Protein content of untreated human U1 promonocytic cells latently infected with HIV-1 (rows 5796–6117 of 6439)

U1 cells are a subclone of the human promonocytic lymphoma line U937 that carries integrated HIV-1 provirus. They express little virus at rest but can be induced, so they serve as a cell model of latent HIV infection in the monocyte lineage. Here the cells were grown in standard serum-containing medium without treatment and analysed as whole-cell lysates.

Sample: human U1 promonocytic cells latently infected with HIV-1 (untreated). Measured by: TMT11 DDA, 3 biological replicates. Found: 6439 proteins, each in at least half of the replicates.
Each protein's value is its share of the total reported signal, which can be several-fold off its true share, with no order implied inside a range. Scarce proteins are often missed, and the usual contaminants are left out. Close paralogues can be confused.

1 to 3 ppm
gene	name
ABCA2	ATP-binding cassette sub-family A member 2
ABCA3	Phospholipid-transporting ATPase ABCA3
ABHD13	Protein ABHD13
ACACB	Acetyl-CoA carboxylase 2
ACP3	Prostatic acid phosphatase
ADCY3	Adenylate cyclase type 3
ADCY7	Adenylate cyclase type 7
AFF4	AF4/FMR2 family member 4
AGGF1	Angiogenic factor with G patch and FHA domains 1
AGO3	Protein argonaute-3
AKAP10	A-kinase anchor protein 10, mitochondrial
ALKBH8	tRNA (carboxymethyluridine(34)-5-O)-methyltransferase ALKBH8
ANKRD10	Ankyrin repeat domain-containing protein 10
ANKRD16	Ankyrin repeat domain-containing protein 16
ANKRD46	Ankyrin repeat domain-containing protein 46
AP4S1	AP-4 complex subunit sigma-1
AP5B1	AP-5 complex subunit beta-1
APC	Adenomatous polyposis coli protein
ARL15	ADP-ribosylation factor-like protein 15
ASXL2	Putative Polycomb group protein ASXL2
ATAD5	ATPase family AAA domain-containing protein 5
ATG2A	Autophagy-related protein 2 homolog A
BAD	Bcl2-associated agonist of cell death
BCAS3	BCAS3 microtubule associated cell migration factor
BCL7C	B-cell CLL/lymphoma 7 protein family member C
BIN3	Bridging integrator 3
BORA	Protein aurora borealis
BPGM	Bisphosphoglycerate mutase
C16orf54	Transmembrane protein C16orf54
C2CD2L	Phospholipid transfer protein C2CD2L
C5orf24	UPF0461 protein C5orf24
C6orf89	Bombesin receptor-activated protein C6orf89
CA13	Carbonic anhydrase 13
CA5B	Carbonic anhydrase 5B, mitochondrial
CANT1	Soluble calcium-activated nucleotidase 1
CARD6	Caspase recruitment domain-containing protein 6
CASP9	Caspase-9
CASTOR2	Cytosolic arginine sensor for mTORC1 subunit 2
CCDC28A	Coiled-coil domain-containing protein 28A
CCNC	Cyclin-C
CD300LF	CMRF35-like molecule 1
CD4	T-cell surface glycoprotein CD4
CD69	Early activation antigen CD69
CDK11A	Cyclin-dependent kinase 11A
CDS2	Phosphatidate cytidylyltransferase 2
CENPI	Centromere protein I
CINP	Cyclin-dependent kinase 2-interacting protein
CKLF	Chemokine-like factor
CLK1	Dual specificity protein kinase CLK1
CNNM4	Metal transporter CNNM4
CNST	Consortin
COX18	Cytochrome c oxidase assembly protein COX18, mitochondrial
CPNE4	Copine-4
CREBBP	CREB-binding protein
CRIPT	Cysteine-rich PDZ-binding protein
CSGALNACT2	Chondroitin sulfate N-acetylgalactosaminyltransferase 2
CTDNEP1	CTD nuclear envelope phosphatase 1
CYHR1	Cysteine and histidine-rich protein 1
DCAKD	Dephospho-CoA kinase domain-containing protein
DCUN1D3	DCN1-like protein 3
DDHD2	Triacylglycerol hydrolase DDHD2
DDX11	ATP-dependent DNA helicase DDX11
DDX11L8	Putative ATP-dependent DNA helicase DDX11-like protein 8
DEGS1	Sphingolipid delta(4)-desaturase DES1
DGKH	Diacylglycerol kinase eta
DIP2A	Disco-interacting protein 2 homolog A
DISC1	Disrupted in schizophrenia 1 protein
DMAC2L	ATP synthase subunit s, mitochondrial
DNAAF2	Protein kintoun
DNAH17	Dynein axonemal heavy chain 17
DNAJC30	DnaJ homolog subfamily C member 30, mitochondrial
DPH6	Diphthine--ammonia ligase
E2F8	Transcription factor E2F8
ECT2	Protein ECT2
EFR3A	Protein EFR3 homolog A
ELF2	ETS-related transcription factor Elf-2
ELK1	ETS domain-containing protein Elk-1
ELP5	Elongator complex protein 5
EMSY	BRCA2-interacting transcriptional repressor EMSY
EPS8	Epidermal growth factor receptor kinase substrate 8
ETNK1	Ethanolamine kinase 1
ETV3	ETS translocation variant 3
EXD2	Exonuclease 3'-5' domain-containing protein 2
FAM234B	Protein FAM234B
FAM241A	Uncharacterized protein FAM241A
FAM98C	Protein FAM98C
FASTKD3	FAST kinase domain-containing protein 3, mitochondrial
FBXL20	F-box/LRR-repeat protein 20
FBXO43	F-box only protein 43
FBXO5	F-box only protein 5
FBXW9	F-box/WD repeat-containing protein 9
FCSK	L-fucose kinase
FGR	Tyrosine-protein kinase Fgr
FHAD1	Forkhead-associated domain-containing protein 1
FIRRM	FIGNL1-interacting regulator of recombination and mitosis
FLVCR1	Choline/ethanolamine transporter FLVCR1
FOXP4	Forkhead box protein P4
FSAF1	40S small subunit processome assembly factor 1
FSIP2	Fibrous sheath-interacting protein 2
GABPB2	GA-binding protein subunit beta-2
GLT8D1	Glycosyltransferase 8 domain-containing protein 1
GNPDA2	Glucosamine-6-phosphate deaminase 2
GORASP1	Golgi reassembly-stacking protein 1
GSDMA	Gasdermin-A
GSPT2	Eukaryotic peptide chain release factor GTP-binding subunit ERF3B
GTF3C6	General transcription factor 3C polypeptide 6
GZF1	GDNF-inducible zinc finger protein 1
HAAO	3-hydroxyanthranilate 3,4-dioxygenase
HACD4	Very-long-chain (3R)-3-hydroxyacyl-CoA dehydratase 4
HDGFL3	Hepatoma-derived growth factor-related protein 3
HEMK2	Methyltransferase HEMK2
HOOK2	Protein Hook homolog 2
HPS5	BLOC-2 complex member HPS5
HRAS	GTPase HRas
HSP90AA2P	Heat shock protein HSP 90-alpha A2
IFNGR1	Interferon gamma receptor 1
IMPACT	Protein IMPACT
IQSEC1	IQ motif and SEC7 domain-containing protein 1
ITGB3BP	Centromere protein R
ITPRID2	Protein ITPRID2
JMJD1C	Probable JmjC domain-containing histone demethylation protein 2C
KANSL3	KAT8 regulatory NSL complex subunit 3
KAT5	Histone acetyltransferase KAT5
KAT6A	Histone acetyltransferase KAT6A
KCTD21	BTB/POZ domain-containing protein KCTD21
KDM1B	Lysine-specific histone demethylase 2
KDM4A	Lysine-specific demethylase 4A
KDM8	Bifunctional peptidase and arginyl-hydroxylase JMJD5
KIF26B	Kinesin-like protein KIF26B
KIR3DX1	Putative killer cell immunoglobulin-like receptor-like protein KIR3DX1
KLHL25	Kelch-like protein 25
KLHL26	Kelch-like protein 26
L3MBTL3	Lethal(3)malignant brain tumor-like protein 3
LAMC1	Laminin subunit gamma-1
LAPTM5	Lysosomal-associated transmembrane protein 5
LDB1	LIM domain-binding protein 1
LDLRAP1	Low density lipoprotein receptor adapter protein 1
LENG9	Leukocyte receptor cluster member 9
LETMD1	LETM1 domain-containing protein 1
LIAS	Lipoyl synthase, mitochondrial
LIN37	Protein lin-37 homolog
LONP2	Lon protease homolog 2, peroxisomal
LPCAT4	Lysophospholipid acyltransferase LPCAT4
LRRC1	Leucine-rich repeat-containing protein 1
LRRIQ1	Leucine-rich repeat- and IQ domain-containing protein 1
MAD2L1BP	MAD2L1-binding protein
MAN1A2	Mannosyl-oligosaccharide 1,2-alpha-mannosidase IB
MAN1B1	Endoplasmic reticulum mannosyl-oligosaccharide 1,2-alpha-mannosidase
MEAK7	MTOR-associated protein MEAK7
MED13	Mediator of RNA polymerase II transcription subunit 13
MED19	Mediator of RNA polymerase II transcription subunit 19
MEF2C	Myocyte-specific enhancer factor 2C
METTL15	12S rRNA N(4)-cytidine methyltransferase METTL15
MGA	MAX gene-associated protein
MGRN1	E3 ubiquitin-protein ligase MGRN1
MIER1	Mesoderm induction early response protein 1
MIER3	Mesoderm induction early response protein 3
MLLT10	Protein AF-10
MOCS3	Adenylyltransferase and sulfurtransferase MOCS3
MPHOSPH9	M-phase phosphoprotein 9
MRGBP	MRG/MORF4L-binding protein
MRPL32	Large ribosomal subunit protein bL32m
MSRB3	Methionine-R-sulfoxide reductase B3
MTFR1L	Mitochondrial fission regulator 1-like
MTMR10	Myotubularin-related protein 10
MUTYH	Adenine DNA glycosylase
MVB12A	Multivesicular body subunit 12A
MVB12B	Multivesicular body subunit 12B
MYADM	Myeloid-associated differentiation marker
MYO18B	Unconventional myosin-XVIIIb
MYO1D	Unconventional myosin-Id
MYSM1	Deubiquitinase MYSM1
NAAA	N-acylethanolamine-hydrolyzing acid amidase
NARF	Nuclear prelamin A recognition factor
NBDY	Negative regulator of P-body association
NDUFAF6	NADH dehydrogenase (ubiquinone) complex I, assembly factor 6
NEIL2	Endonuclease 8-like 2
NIT1	Deaminated glutathione amidase
NME7	Nucleoside diphosphate kinase homolog 7
NMNAT3	Nicotinamide/nicotinic acid mononucleotide adenylyltransferase 3
NMT2	Glycylpeptide N-tetradecanoyltransferase 2
NOA1	Nitric oxide-associated protein 1
NXF3	Nuclear RNA export factor 3
NXN	Nucleoredoxin
NXT2	NTF2-related export protein 2
ORAI1	Calcium release-activated calcium channel protein 1
ORC1	Origin recognition complex subunit 1
OSBP2	Oxysterol-binding protein 2
OSBPL1A	Oxysterol-binding protein-related protein 1
P2RX4	P2X purinoceptor 4
PABIR1	PPP2R1A-PPP2R2A-interacting phosphatase regulator 1
PACC1	Proton-activated chloride channel
PALD1	Paladin
PANK3	Pantothenate kinase 3
PARD3	Partitioning defective 3 homolog
PARP4	Protein mono-ADP-ribosyltransferase PARP4
PARP9	Protein mono-ADP-ribosyltransferase PARP9
PATJ	InaD-like protein
PCBD2	Pterin-4-alpha-carbinolamine dehydratase 2
PEAK1	Inactive tyrosine-protein kinase PEAK1
PER3	Period circadian protein homolog 3
PFKFB3	6-phosphofructo-2-kinase/fructose-2,6-bisphosphatase 3
PHF21A	PHD finger protein 21A
PHF23	PHD finger protein 23
PIGN	GPI ethanolamine phosphate transferase 1
PKNOX1	Homeobox protein PKNOX1
PLS3	Plastin-3
PLSCR1	Phospholipid scramblase 1
POLR1H	DNA-directed RNA polymerase I subunit RPA12
PON2	Serum paraoxonase/arylesterase 2
PPFIA2	Liprin-alpha-2
PPFIBP2	Liprin-beta-2
PRDM10	PR domain zinc finger protein 10
PRR11	Proline-rich protein 11
PSEN1	Presenilin-1
PTAR1	Protein prenyltransferase alpha subunit repeat-containing protein 1
PYGO2	Pygopus homolog 2
PYHIN1	Pyrin and HIN domain-containing protein 1
R3HDM1	R3H domain-containing protein 1
RAD51C	DNA repair protein RAD51 homolog 3
RAD54L	DNA repair and recombination protein RAD54-like
RALGAPA2	Ral GTPase-activating protein subunit alpha-2
RASSF5	Ras association domain-containing protein 5
RBFOX2	RNA binding protein fox-1 homolog 2
RC3H1	Roquin-1
RECK	Reversion-inducing cysteine-rich protein with Kazal motifs
RENBP	N-acylglucosamine 2-epimerase
REXO1	RNA exonuclease 1 homolog
RFFL	E3 ubiquitin-protein ligase rififylin
RFXANK	DNA-binding protein RFXANK
RIC8B	Chaperone Ric-8B
RIGI	Antiviral innate immune response receptor RIG-I
RIOK3	Serine/threonine-protein kinase RIO3
RNF220	E3 ubiquitin-protein ligase RNF220
RNF41	E3 ubiquitin-protein ligase NRDP1
RNPC3	RNA-binding region-containing protein 3
RPL39	Large ribosomal subunit protein eL39
RPUSD3	Mitochondrial mRNA pseudouridine synthase RPUSD3
RRAS	Ras-related protein R-Ras
RTN1	Reticulon-1
RTTN	Rotatin
SARAF	Store-operated calcium entry-associated regulatory factor
SCYL3	Protein-associating with the carboxyl-terminal domain of ezrin
SDR39U1	Epimerase family protein SDR39U1
SELENOK	Selenoprotein K
SENP2	Sentrin-specific protease 2
SENP6	Sentrin-specific protease 6
SGO1	Shugoshin 1
SH3PXD2A	SH3 and PX domain-containing protein 2A
SH3RF1	E3 ubiquitin-protein ligase SH3RF1
SIGLEC9	Sialic acid-binding Ig-like lectin 9
SIRT3	NAD-dependent protein deacetylase sirtuin-3, mitochondrial
SLC12A2	Solute carrier family 12 member 2
SLC25A51	Mitochondrial nicotinamide adenine dinucleotide transporter SLC25A51
SLC30A1	Proton-coupled zinc antiporter SLC30A1
SLC30A6	Zinc transporter 6
SLC35E1	Solute carrier family 35 member E1
SLC38A9	Neutral amino acid transporter 9
SLC67A1	Solute carrier family 67 member A1
SLCO4A1	Solute carrier organic anion transporter family member 4A1
SMYD2	N-lysine methyltransferase SMYD2
SNRNP35	U11/U12 small nuclear ribonucleoprotein 35 kDa protein
SNRNP48	U11/U12 small nuclear ribonucleoprotein 48 kDa protein
SNX11	Sorting nexin-11
SPAG1	Sperm-associated antigen 1
SPECC1L	Cytospin-A
SPRYD3	SPRY domain-containing protein 3
STAP1	Signal-transducing adaptor protein 1
STARD3	StAR-related lipid transfer protein 3
STIL	SCL-interrupting locus protein
STK11	Serine/threonine-protein kinase STK11
SURF1	Surfeit locus protein 1
SUV39H2	Histone-lysine N-methyltransferase SUV39H2
SYNE1	Nesprin-1
SZT2	KICSTOR complex protein SZT2
TARS3	Threonine--tRNA ligase 2, cytoplasmic
TBC1D10C	Carabin
TBC1D22A	TBC1 domain family member 22A
TBC1D22B	TBC1 domain family member 22B
TBC1D7	TBC1 domain family member 7
TCF12	Transcription factor 12
TCF3	Transcription factor E2-alpha
TFEC	Transcription factor EC
TGFB1I1	Transforming growth factor beta-1-induced transcript 1 protein
TM7SF3	Transmembrane 7 superfamily member 3
TMEM115	Transmembrane protein 115
TMEM120A	Transmembrane protein 120A
TMEM128	Transmembrane protein 128
TMEM63A	Mechanosensitive cation channel TMEM63A
TNIP1	TNFAIP3-interacting protein 1
TP53BP2	Apoptosis-stimulating of p53 protein 2
TRIM16	Tripartite motif-containing protein 16
TRIM44	Tripartite motif-containing protein 44
TRIO	Triple functional domain protein
TRUB2	Pseudouridylate synthase TRUB2, mitochondrial
TSPYL2	Testis-specific Y-encoded-like protein 2
TTC9C	Tetratricopeptide repeat protein 9C
TUBB4A	Tubulin beta-4A chain
TUBGCP6	Gamma-tubulin complex component 6
TUT7	Terminal uridylyltransferase 7
TYROBP	TYRO protein tyrosine kinase-binding protein
UACA	Uveal autoantigen with coiled-coil domains and ankyrin repeats
UBE2F	NEDD8-conjugating enzyme UBE2F
UBN1	Ubinuclein-1
UGGT2	UDP-glucose:glycoprotein glucosyltransferase 2
ULK3	Serine/threonine-protein kinase ULK3
UNG	Uracil-DNA glycosylase
UPF3A	Regulator of nonsense transcripts 3A
VAMP2	Vesicle-associated membrane protein 2
VPS13B	Intermembrane lipid transfer protein VPS13B
VPS13D	Intermembrane lipid transfer protein VPS13D
WDR13	WD repeat-containing protein 13
WRAP53	Telomerase Cajal body protein 1
WWC3	Protein WWC3
YAF2	YY1-associated factor 2
YIF1B	Protein YIF1B
ZFAND1	AN1-type zinc finger protein 1
ZHX3	Zinc fingers and homeoboxes protein 3
ZNF184	Zinc finger protein 184
ZNF277	Zinc finger protein 277
ZNF384	Zinc finger protein 384
ZRSR2	U2 small nuclear ribonucleoprotein auxiliary factor 35 kDa subunit-related protein 2